SAG, S-arrestin in Homo sapiens [P10523]

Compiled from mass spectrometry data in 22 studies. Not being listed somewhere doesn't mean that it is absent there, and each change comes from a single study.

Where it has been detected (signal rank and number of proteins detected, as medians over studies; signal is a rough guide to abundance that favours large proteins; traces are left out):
- neural retina	#5 of 810 (1 study)
- retina	#40 of 4100 (2 studies, 6 to 75)
- vitreous humor	#170 of 600 (4 studies, 34 to 430)
- aqueous humor	#520 of 1100 (3 studies, 190 to 840)
- epiretinal membrane	#560 of 1200 (1 study)
- thoracic aorta	#1500 of 6800 (1 study)
- cerebellum	#1900 of 3700 (1 study)
- placenta barrier model	#2900 of 7000 (1 study)
- melanoma	#3600 of 7300 (1 study)
- HepG2 cells	#4200 of 6700 (2 studies, 2700 to 5700)
- intestinal organoid monolayers	#4400 of 6300 (1 study)
- endothelial colony forming cells	#5100 of 8300 (1 study)

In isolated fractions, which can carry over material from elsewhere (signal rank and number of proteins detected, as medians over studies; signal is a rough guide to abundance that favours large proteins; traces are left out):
- retina, RIPA buffer extract	#19 of 4600 (1 study)
- retina, lysis buffer extract	#47 of 4400 (1 study)
- retina, extracellular vesicles	#26 of 1300 (1 study)
- hippocampus, lysis buffer extract	#210 of 4300 (1 study)
- retinal pigment epithelium, mitochondria-enriched fraction	#400 of 4100 (1 study)
- hippocampus, RIPA buffer extract	#590 of 4200 (1 study)

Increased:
- 2% DMSO vs N2B27 medium without DMSO [human naive pluripotent stem cells differentiated in 2D culture toward trophectoderm]: 2.1-fold